== zgc:101040, arylamine N-acetyltransferase in Danio rerio [Q6DEG7] ==

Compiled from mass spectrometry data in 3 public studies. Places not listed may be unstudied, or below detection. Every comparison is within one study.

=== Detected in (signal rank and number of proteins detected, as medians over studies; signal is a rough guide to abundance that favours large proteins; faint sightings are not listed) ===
- endothelial cells — #910 of 2000 (1 study)
- larval trunk — #3100 of 5700 (1 study)
- embryo — #4500 of 7700 (1 study)